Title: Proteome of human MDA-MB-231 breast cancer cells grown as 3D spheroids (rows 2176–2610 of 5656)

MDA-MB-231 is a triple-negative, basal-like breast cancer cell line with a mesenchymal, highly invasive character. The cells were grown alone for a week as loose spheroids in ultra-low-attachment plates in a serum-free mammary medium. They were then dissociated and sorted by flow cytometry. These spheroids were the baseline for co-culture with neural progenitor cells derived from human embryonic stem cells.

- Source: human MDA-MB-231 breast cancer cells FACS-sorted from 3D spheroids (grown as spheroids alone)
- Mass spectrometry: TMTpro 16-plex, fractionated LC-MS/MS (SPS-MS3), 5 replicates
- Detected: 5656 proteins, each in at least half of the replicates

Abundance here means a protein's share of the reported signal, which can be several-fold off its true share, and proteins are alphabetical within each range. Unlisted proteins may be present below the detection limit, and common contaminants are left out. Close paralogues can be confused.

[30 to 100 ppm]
- A6NIL9
- AAMP – Angio-associated migratory cell protein
- AARSD1 – Alanyl-tRNA editing protein Aarsd1
- AASDHPPT – L-aminoadipate-semialdehyde dehydrogenase-phosphopantetheinyl transferase
- AASS – Alpha-aminoadipic semialdehyde synthase, mitochondrial
- ABHD14B – Putative protein-lysine deacylase ABHD14B
- ABI1 – Abl interactor 1
- ABLIM1 – Actin-binding LIM protein 1
- ACAA1 – 3-ketoacyl-CoA thiolase, peroxisomal
- ACP1 – Low molecular weight phosphotyrosine protein phosphatase
- ACY1 – Aminoacylase-1
- AKAP11 – A-kinase anchor protein 11
- ALDH3A2 – Aldehyde dehydrogenase family 3 member A2
- ANKS1A – Ankyrin repeat and SAM domain-containing protein 1A
- ANP32A – Acidic leucine-rich nuclear phosphoprotein 32 family member A
- AP1G2 – AP-1 complex subunit gamma-like 2
- AP3S1 – AP-3 complex subunit sigma-1
- APPL2 – DCC-interacting protein 13-beta
- ARAP1 – Arf-GAP with Rho-GAP domain, ANK repeat and PH domain-containing protein 1
- ARHGAP12 – Rho GTPase-activating protein 12
- ARHGAP21 – Rho GTPase-activating protein 21
- ARHGAP27 – Rho GTPase-activating protein 27
- ARHGAP45 – Rho GTPase-activating protein 45
- ARHGEF10 – Rho guanine nucleotide exchange factor 10
- ARHGEF11 – Rho guanine nucleotide exchange factor 11
- ARHGEF17 – Rho guanine nucleotide exchange factor 17
- ARL3 – ADP-ribosylation factor-like protein 3
- ARMC1 – Armadillo repeat-containing protein 1
- ARMT1 – Damage-control phosphatase ARMT1
- ATAD3A – ATPase family AAA domain-containing protein 3A
- ATE1 – Arginyl-tRNA--protein transferase 1
- ATG2A – Autophagy-related protein 2 homolog A
- ATL3 – Atlastin-3
- ATOX1 – Copper transport protein ATOX1
- ATP5F1E – ATP synthase F(1) complex subunit epsilon, mitochondrial
- ATP6V0D1 – V-type proton ATPase subunit d 1
- ATP6V1D – V-type proton ATPase subunit D
- ATXN2 – Ataxin-2
- BAIAP2L1 – BAR/IMD domain-containing adapter protein 2-like 1
- BAX – Apoptosis regulator BAX
- BIRC2 – Baculoviral IAP repeat-containing protein 2
- BPTF – Nucleosome-remodeling factor subunit BPTF
- BROX – BRO1 domain-containing protein BROX
- C11orf68 – UPF0696 protein C11orf68
- C11orf98 – Uncharacterized protein C11orf98
- C2orf49 – Ashwin
- C9orf78 – Splicing factor C9orf78
- CA2 – Carbonic anhydrase 2
- CACTIN – Splicing factor Cactin
- CAMSAP2 – Calmodulin-regulated spectrin-associated protein 2
- CAPN7 – Calpain-7
- CASP7 – Caspase-7
- CCDC88C – Protein Daple
- CCNK – Cyclin-K
- CCZ1 – Vacuolar fusion protein CCZ1 homolog
- CDC34 – Ubiquitin-conjugating enzyme E2 R1
- CDC40 – Pre-mRNA-processing factor 17
- CDC42EP1 – Cdc42 effector protein 1
- CDC42EP4 – Cdc42 effector protein 4
- CDK12 – Cyclin-dependent kinase 12
- CDK5RAP2 – CDK5 regulatory subunit-associated protein 2
- CDK5RAP3 – CDK5 regulatory subunit-associated protein 3
- CEBPZ – CCAAT/enhancer-binding protein zeta
- CEP41 – Centrosomal protein of 41 kDa
- CEP55 – Centrosomal protein of 55 kDa
- CETN2 – Centrin-2
- CHD1L – Chromodomain-helicase-DNA-binding protein 1-like
- CHD2 – Chromodomain-helicase-DNA-binding protein 2
- CHMP1A – Charged multivesicular body protein 1a
- CHMP3 – Charged multivesicular body protein 3
- CHMP7 – Charged multivesicular body protein 7
- CIT – Citron Rho-interacting kinase
- CLIC6 – Chloride intracellular channel protein 6
- COG1 – Conserved oligomeric Golgi complex subunit 1
- COG4 – Conserved oligomeric Golgi complex subunit 4
- COG7 – Conserved oligomeric Golgi complex subunit 7
- COMMD7 – COMM domain-containing protein 7
- CPVL – Probable serine carboxypeptidase CPVL
- CREB1 – Cyclic AMP-responsive element-binding protein 1
- CRYBG3 – Very large A-kinase anchor protein
- CUSTOS – Protein CUSTOS
- CUX1 – Homeobox protein cut-like 1
- CWC22 – Pre-mRNA-splicing factor CWC22 homolog
- CWC27 – Spliceosome-associated protein CWC27 homolog
- DAB2 – Disabled homolog 2
- DAB2IP – Disabled homolog 2-interacting protein
- DAP3 – Small ribosomal subunit protein mS29
- DAXX – Death domain-associated protein 6
- DAZAP1 – DAZ-associated protein 1
- DCTN4 – Dynactin subunit 4
- DDOST – Dolichyl-diphosphooligosaccharide--protein glycosyltransferase 48 kDa subunit
- DDT – D-dopachrome decarboxylase
- DDX10 – Probable ATP-dependent RNA helicase DDX10
- DDX39A – ATP-dependent RNA helicase DDX39A
- DHX36 – ATP-dependent DNA/RNA helicase DHX36
- DIP2B – Disco-interacting protein 2 homolog B
- DNAJA1 – DnaJ homolog subfamily A member 1
- DNAJB4 – DnaJ homolog subfamily B member 4
- DNAJC2 – DnaJ homolog subfamily C member 2
- DNAJC21 – DnaJ homolog subfamily C member 21
- DNM1 – Dynamin-1
- DNPH1 – 5-hydroxymethyl-dUMP N-hydrolase
- DPM1 – Dolichol-phosphate mannosyltransferase subunit 1
- DPP7 – Dipeptidyl peptidase 2
- DPY30 – Protein dpy-30 homolog
- DUS3L – tRNA-dihydrouridine(47) synthase [NAD(P)(+)]-like
- DVL2 – Segment polarity protein dishevelled homolog DVL-2
- DYNLRB1 – Dynein light chain roadblock-type 1
- DYRK1A – Dual specificity tyrosine-phosphorylation-regulated kinase 1A
- EEF1E1 – Eukaryotic translation elongation factor 1 epsilon-1
- EEF2K – Eukaryotic elongation factor 2 kinase
- EHMT2 – Histone-lysine N-methyltransferase EHMT2
- EIF1AD – Probable RNA-binding protein EIF1AD
- EIF2AK4 – eIF-2-alpha kinase GCN2
- EIF4E2 – Eukaryotic translation initiation factor 4E type 2
- ELOA – Elongin-A
- ELOC – Elongin-C
- ELP1 – Elongator complex protein 1
- ELP3 – Elongator complex protein 3
- EMG1 – Ribosomal RNA small subunit methyltransferase NEP1
- ENPP1 – Ectonucleotide pyrophosphatase/phosphodiesterase family member 1
- ESF1 – ESF1 homolog
- EXOC5 – Exocyst complex component 5
- EXOC6B – Exocyst complex component 6B
- EXOSC1 – Exosome complex component CSL4
- EXOSC3 – Exosome complex component RRP40
- FADD – FAS-associated death domain protein
- FAH – Fumarylacetoacetase
- FAM120C – Constitutive coactivator of PPAR-gamma-like protein 2
- FDXR – NADPH:adrenodoxin oxidoreductase, mitochondrial
- FHOD1 – FH1/FH2 domain-containing protein 1
- FIRRM – FIGNL1-interacting regulator of recombination and mitosis
- FN3KRP – Ketosamine-3-kinase
- FNBP1L – Formin-binding protein 1-like
- FNBP4 – Formin-binding protein 4
- FNTA – Protein farnesyltransferase/geranylgeranyltransferase type-1 subunit alpha
- FRYL – Protein furry homolog-like
- GALM – Galactose mutarotase
- GATAD2B – Transcriptional repressor p66-beta
- GATD3 – Glutamine amidotransferase-like class 1 domain-containing protein 3, mitochondrial
- GCLC – Glutamate--cysteine ligase catalytic subunit
- GCLM – Glutamate--cysteine ligase regulatory subunit
- GINS4 – DNA replication complex GINS protein SLD5
- GLG1 – Golgi apparatus protein 1
- GNA11 – Guanine nucleotide-binding protein subunit alpha-11
- GNA13 – Guanine nucleotide-binding protein subunit alpha-13
- GNAO1 – Guanine nucleotide-binding protein G(o) subunit alpha
- GNG12 – Guanine nucleotide-binding protein G(I)/G(S)/G(O) subunit gamma-12
- GOLGA5 – Golgin subfamily A member 5
- GOLPH3 – Golgi phosphoprotein 3
- GPATCH1 – G patch domain-containing protein 1
- GPATCH8 – G patch domain-containing protein 8
- GPT2 – Alanine aminotransferase 2
- GRWD1 – Glutamate-rich WD repeat-containing protein 1
- GTF3C1 – General transcription factor 3C polypeptide 1
- GUK1 – Guanylate kinase
- HDAC1 – Histone deacetylase 1
- HERC4 – Probable E3 ubiquitin-protein ligase HERC4
- HIF1AN – Hypoxia-inducible factor 1-alpha inhibitor
- HMG20A – High mobility group protein 20A
- HMGB2 – High mobility group protein B2
- HOMER3 – Homer protein homolog 3
- HSP90AB4P – Putative heat shock protein HSP 90-beta 4
- HSPA14 – Heat shock 70 kDa protein 14
- HSPA2 – Heat shock-related 70 kDa protein 2
- HSPBP1 – Hsp70-binding protein 1
- HTT – Huntingtin
- IAH1 – Isoamyl acetate-hydrolyzing esterase 1 homolog
- IFIT3 – Interferon-induced protein with tetratricopeptide repeats 3
- IFT74 – Intraflagellar transport protein 74 homolog
- IGFBP7 – Insulin-like growth factor-binding protein 7
- IPO9 – Importin-9
- IRGQ – Immunity-related GTPase family Q protein
- JPT2 – Jupiter microtubule associated homolog 2
- KIF1C – Kinesin-like protein KIF1C
- KIF3A – Kinesin-like protein KIF3A
- KIF3B – Kinesin-like protein KIF3B
- LAMA5 – Laminin subunit alpha-5
- LGALS3BP – Galectin-3-binding protein
- LLGL1 – Lethal(2) giant larvae protein homolog 1
- LLGL2 – LLGL scribble cell polarity complex component 2
- LMCD1 – LIM and cysteine-rich domains protein 1
- LRP1 – Prolow-density lipoprotein receptor-related protein 1
- LSM14B – Protein LSM14 homolog B
- LYAR – Cell growth-regulating nucleolar protein
- LYPLAL1 – Lysophospholipase-like protein 1
- MAGI1 – Membrane-associated guanylate kinase, WW and PDZ domain-containing protein 1
- MAN2A1 – Alpha-mannosidase 2
- MAP2K4 – Dual specificity mitogen-activated protein kinase kinase 4
- MAP4K5 – Mitogen-activated protein kinase kinase kinase kinase 5
- MAPT – Microtubule-associated protein tau
- MBD3 – Methyl-CpG-binding domain protein 3
- MCAM – Cell surface glycoprotein MUC18
- MCMBP – Mini-chromosome maintenance complex-binding protein
- MEMO1 – Protein MEMO1
- MEPCE – 7SK snRNA methylphosphate capping enzyme
- METAP1 – Methionine aminopeptidase 1
- METTL1 – tRNA (guanine-N(7)-)-methyltransferase
- METTL13 – eEF1A lysine and N-terminal methyltransferase
- METTL14 – N(6)-adenosine-methyltransferase non-catalytic subunit METTL14
- MIA3 – Transport and Golgi organization protein 1 homolog
- MIDEAS – Mitotic deacetylase-associated SANT domain protein
- MIEF1 – Mitochondrial ribosome and complex I assembly factor AltMIEF1
- MOB4 – MOB-like protein phocein
- MOGS – Mannosyl-oligosaccharide glucosidase
- MON2 – Protein MON2 homolog
- MORC2 – ATPase MORC2
- MORC3 – MORC family CW-type zinc finger protein 3
- MRPL32 – Large ribosomal subunit protein bL32m
- MRPL35 – Large ribosomal subunit protein bL35m
- MRPL40 – Large ribosomal subunit protein mL40
- MRPL9 – Large ribosomal subunit protein bL9m
- MRPS2 – Small ribosomal subunit protein uS2m
- MRPS28 – Small ribosomal subunit protein bS1m
- MRPS30 – Large ribosomal subunit protein mL65
- MRPS33 – Small ribosomal subunit protein mS33
- MRPS5 – Small ribosomal subunit protein uS5m
- MRRF – Ribosome-recycling factor, mitochondrial
- MTA3 – Metastasis-associated protein MTA3
- MTMR1 – Phosphatidylinositol-3-phosphate phosphatase MTMR1
- MVB12A – Multivesicular body subunit 12A
- MVK – Mevalonate kinase
- MYO9B – Unconventional myosin-IXb
- NAGLU – Alpha-N-acetylglucosaminidase
- NAPG – Gamma-soluble NSF attachment protein
- NCAPG – Condensin complex subunit 3
- NCOA7 – Nuclear receptor coactivator 7
- NDE1 – Nuclear distribution protein nudE homolog 1
- NDUFA9 – NADH dehydrogenase [ubiquinone] 1 alpha subcomplex subunit 9, mitochondrial
- NDUFAF3 – NADH dehydrogenase [ubiquinone] 1 alpha subcomplex assembly factor 3
- NDUFAF4 – NADH dehydrogenase [ubiquinone] 1 alpha subcomplex assembly factor 4
- NDUFAF5 – Arginine-hydroxylase NDUFAF5, mitochondrial
- NDUFS8 – NADH dehydrogenase [ubiquinone] iron-sulfur protein 8, mitochondrial
- NECAP1 – Adaptin ear-binding coat-associated protein 1
- NEK7 – Serine/threonine-protein kinase Nek7
- NEK9 – Serine/threonine-protein kinase Nek9
- NIFK – MKI67 FHA domain-interacting nucleolar phosphoprotein
- NIPBL – Nipped-B-like protein
- NIT1 – Deaminated glutathione amidase
- NMD3 – 60S ribosomal export protein NMD3
- NOB1 – RNA-binding protein NOB1
- NOC3L – Nucleolar complex protein 3 homolog
- NOM1 – Nucleolar MIF4G domain-containing protein 1
- NOSIP – Nitric oxide synthase-interacting protein
- NRAS – GTPase NRas
- NSD2 – Histone-lysine N-methyltransferase NSD2
- NT5C3A – Cytosolic 5'-nucleotidase 3A
- NTPCR – Cancer-related nucleoside-triphosphatase
- NUDT9 – ADP-ribose pyrophosphatase, mitochondrial
- NUP160 – Nuclear pore complex protein Nup160
- NUP62 – Nuclear pore glycoprotein p62
- OTULIN – Ubiquitin thioesterase otulin
- PAAF1 – Proteasomal ATPase-associated factor 1
- PANK2 – Pantothenate kinase 2, mitochondrial
- PARN – Poly(A)-specific ribonuclease PARN
- PBLD – Phenazine biosynthesis-like domain-containing protein
- PCBP1 – Poly(rC)-binding protein 1
- PCM1 – Pericentriolar material 1 protein
- PCNT – Pericentrin
- PDK1 – [Pyruvate dehydrogenase (acetyl-transferring)] kinase isozyme 1, mitochondrial
- PELO – Protein pelota homolog
- PFDN5 – Prefoldin subunit 5
- PGP – Glycerol-3-phosphate phosphatase
- PHF3 – PHD finger protein 3
- PHYHD1 – Phytanoyl-CoA dioxygenase domain-containing protein 1
- PIK3R1 – Phosphatidylinositol 3-kinase regulatory subunit alpha
- PIP4K2A – Phosphatidylinositol 5-phosphate 4-kinase type-2 alpha
- PKP3 – Plakophilin-3
- PLRG1 – Pleiotropic regulator 1
- PLS1 – Plastin-1
- PLXNB2 – Plexin-B2
- PMPCB – Mitochondrial-processing peptidase subunit beta
- POGLUT1 – Protein O-glucosyltransferase 1
- POLD2 – DNA polymerase delta subunit 2
- POLR1B – DNA-directed RNA polymerase I subunit RPA2
- POLR2H – DNA-directed RNA polymerases I, II, and III subunit RPABC3
- POLR3A – DNA-directed RNA polymerase III subunit RPC1
- POLR3C – DNA-directed RNA polymerase III subunit RPC3
- POP1 – Ribonucleases P/MRP protein subunit POP1
- POP4 – Ribonuclease P protein subunit p29
- PPAN – Suppressor of SWI4 1 homolog
- PPIP5K2 – Inositol hexakisphosphate and diphosphoinositol-pentakisphosphate kinase 2
- PPOX – Protoporphyrinogen oxidase
- PPP1R10 – Serine/threonine-protein phosphatase 1 regulatory subunit 10
- PPP2R1B – Serine/threonine-protein phosphatase 2A 65 kDa regulatory subunit A beta isoform
- PPP4R2 – Serine/threonine-protein phosphatase 4 regulatory subunit 2
- PPT1 – Palmitoyl-protein thioesterase 1
- PRCC – Proline-rich protein PRCC
- PRKACB – cAMP-dependent protein kinase catalytic subunit beta
- PRKAR2B – cAMP-dependent protein kinase type II-beta regulatory subunit
- PRKCI – Protein kinase C iota type
- PRKRA – Interferon-inducible double-stranded RNA-dependent protein kinase activator A
- PRMT3 – Protein arginine N-methyltransferase 3
- PROSER2 – Proline and serine-rich protein 2
- PSMB6 – Proteasome subunit beta type-6
- PSMD10 – 26S proteasome non-ATPase regulatory subunit 10
- PSME3IP1 – PSME3-interacting protein
- PSMG1 – Proteasome assembly chaperone 1
- PTCD3 – Small ribosomal subunit protein mS39
- PTGES3 – Prostaglandin E synthase 3
- PTPRJ – Receptor-type tyrosine-protein phosphatase eta
- PXDN – Peroxidasin homolog
- Q6ZMK1
- QRICH1 – Transcriptional regulator QRICH1
- RAB11B – Ras-related protein Rab-11B
- RAB2A – Ras-related protein Rab-2A
- RAB34 – Ras-related protein Rab-34
- RALB – Ras-related protein Ral-B
- RBM34 – RNA-binding protein 34
- RCL1 – RNA 3'-terminal phosphate cyclase-like protein
- RCOR3 – REST corepressor 3
- REEP5 – Receptor expression-enhancing protein 5
- REL – Proto-oncogene c-Rel
- REPS2 – RalBP1-associated Eps domain-containing protein 2
- RFX1 – MHC class II regulatory factor RFX1
- RIDA – 2-iminobutanoate/2-iminopropanoate deaminase
- RIOX1 – Ribosomal oxygenase 1
- RNF31 – E3 ubiquitin-protein ligase RNF31
- RNGTT – mRNA-capping enzyme
- RPAP1 – RNA polymerase II-associated protein 1
- RPL28 – Large ribosomal subunit protein eL28
- RPL39P5 – Putative ribosomal protein eL39-like 5
- RPN2 – Dolichyl-diphosphooligosaccharide--protein glycosyltransferase subunit 2
- RPP40 – Ribonuclease P protein subunit p40
- RPS26 – Small ribosomal subunit protein eS26
- RRP1 – Ribosomal RNA processing protein 1 homolog A
- RRP12 – RRP12-like protein
- RRP9 – U3 small nucleolar RNA-interacting protein 2
- RTN3 – Reticulon-3
- S100A10 – Protein S100-A10
- SAP18 – Histone deacetylase complex subunit SAP18
- SBNO1 – Protein strawberry notch homolog 1
- SCAMP3 – Secretory carrier-associated membrane protein 3
- SEC24B – Protein transport protein Sec24B
- SETDB1 – Histone-lysine N-methyltransferase SETDB1
- SH3BGRL – Adapter SH3BGRL
- SH3BP4 – SH3 domain-binding protein 4
- SHC1 – SHC-transforming protein 1
- SHMT1 – Serine hydroxymethyltransferase, cytosolic
- SIL1 – Nucleotide exchange factor SIL1
- SIPA1L1 – Signal-induced proliferation-associated 1-like protein 1
- SLAIN2 – SLAIN motif-containing protein 2
- SLTM – SAFB-like transcription modulator
- SMC5 – Structural maintenance of chromosomes protein 5
- SMC6 – Structural maintenance of chromosomes protein 6
- SMG1 – Serine/threonine-protein kinase SMG1
- SMG6 – Telomerase-binding protein EST1A
- SNRPD1 – Small nuclear ribonucleoprotein Sm D1
- SNX7 – Sorting nexin-7
- SORCS2 – VPS10 domain-containing receptor SorCS2
- SPAG5 – Sperm-associated antigen 5
- SPC25 – Kinetochore protein Spc25
- SPDL1 – Protein Spindly
- SPEN – Msx2-interacting protein
- SPIN1 – Spindlin-1
- SPRYD4 – SPRY domain-containing protein 4
- SRP19 – Signal recognition particle 19 kDa protein
- STAMBPL1 – AMSH-like protease
- SUCLG1 – Succinate--CoA ligase [ADP/GDP-forming] subunit alpha, mitochondrial
- SUDS3 – Sin3 histone deacetylase corepressor complex component SDS3
- SUZ12 – Polycomb protein SUZ12
- SYNJ2 – Synaptojanin-2
- TANC1 – Protein TANC1
- TARS2 – Threonine--tRNA ligase, mitochondrial
- TATDN1 – Deoxyribonuclease TATDN1
- TBC1D5 – TBC1 domain family member 5
- TBC1D9B – TBC1 domain family member 9B
- TBCC – Tubulin-specific chaperone C
- TBCEL – Tubulin-specific chaperone cofactor E-like protein
- TBL1XR1 – F-box-like/WD repeat-containing protein TBL1XR1
- TBL3 – Transducin beta-like protein 3
- TBRG4 – FAST kinase domain-containing protein 4
- TCEAL4 – Transcription elongation factor A protein-like 4
- THYN1 – Thymocyte nuclear protein 1
- TJP3 – Tight junction protein ZO-3
- TM9SF4 – Transmembrane 9 superfamily member 4
- TMA7 – Translation machinery-associated protein 7
- TNIP1 – TNFAIP3-interacting protein 1
- TOMM70 – Mitochondrial import receptor subunit TOM70
- TPP1 – Tripeptidyl-peptidase 1
- TRADD – Tumor necrosis factor receptor type 1-associated DEATH domain protein
- TRAPPC11 – Trafficking protein particle complex subunit 11
- TRAPPC3 – Trafficking protein particle complex subunit 3
- TRMT6 – tRNA (adenine(58)-N(1))-methyltransferase non-catalytic subunit TRM6
- TRRAP – Transformation/transcription domain-associated protein
- TSC2 – Tuberin
- TSEN34 – tRNA-splicing endonuclease subunit Sen34
- TSFM – Elongation factor Ts, mitochondrial
- TTC4 – Tetratricopeptide repeat protein 4
- TTK – Dual specificity protein kinase TTK
- TXLNG – Gamma-taxilin
- UBA7 – Ubiquitin-like modifier-activating enzyme 7
- UBE2A – Ubiquitin-conjugating enzyme E2 A
- UBE2D3 – Ubiquitin-conjugating enzyme E2 D3
- UBE4A – Ubiquitin conjugation factor E4 A
- UBTD2 – Ubiquitin domain-containing protein 2
- UPF2 – Regulator of nonsense transcripts 2
- UPP1 – Uridine phosphorylase 1
- UROD – Uroporphyrinogen decarboxylase
- USP11 – Ubiquitin carboxyl-terminal hydrolase 11
- USP13 – Ubiquitin carboxyl-terminal hydrolase 13
- USP4 – Ubiquitin carboxyl-terminal hydrolase 4
- USP48 – Ubiquitin carboxyl-terminal hydrolase 48
- UTP25 – U3 small nucleolar RNA-associated protein 25 homolog
- UTP6 – U3 small nucleolar RNA-associated protein 6 homolog
- VAMP8 – Vesicle-associated membrane protein 8
- VCPIP1 – Deubiquitinating protein VCPIP1
- VDAC3 – Non-selective voltage-gated ion channel VDAC3
- VIPAS39 – Spermatogenesis-defective protein 39 homolog
- VPS11 – Vacuolar protein sorting-associated protein 11 homolog
- VPS13A – Intermembrane lipid transfer protein VPS13A
- VPS18 – Vacuolar protein sorting-associated protein 18 homolog
- VPS33B – Vacuolar protein sorting-associated protein 33B
- VPS36 – Vacuolar protein-sorting-associated protein 36
- VPS53 – Vacuolar protein sorting-associated protein 53 homolog
- WASHC5 – WASH complex subunit 5
- WDR18 – WD repeat-containing protein 18
- WDR26 – WD repeat-containing protein 26
- WDR74 – WD repeat-containing protein 74
- WRNIP1 – ATPase WRNIP1
- WTAP – Pre-mRNA-splicing regulator WTAP
- XAB2 – Pre-mRNA-splicing factor SYF1
- XPO7 – Exportin-7
- YARS2 – Tyrosine--tRNA ligase, mitochondrial
- YJU2 – Splicing factor YJU2
- ZC3H18 – Zinc finger CCCH domain-containing protein 18
- ZC3H7A – Zinc finger CCCH domain-containing protein 7A
- ZC3H7B – Zinc finger CCCH domain-containing protein 7B
- ZCCHC9 – Zinc finger CCHC domain-containing protein 9
- ZHX3 – Zinc fingers and homeoboxes protein 3
- ZMAT2 – Zinc finger matrin-type protein 2
- ZNF318 – Zinc finger protein 318
- ZNF346 – Zinc finger protein 346
- ZNG1E – Zinc-regulated GTPase metalloprotein activator 1E
- ZRANB2 – Zinc finger Ran-binding domain-containing protein 2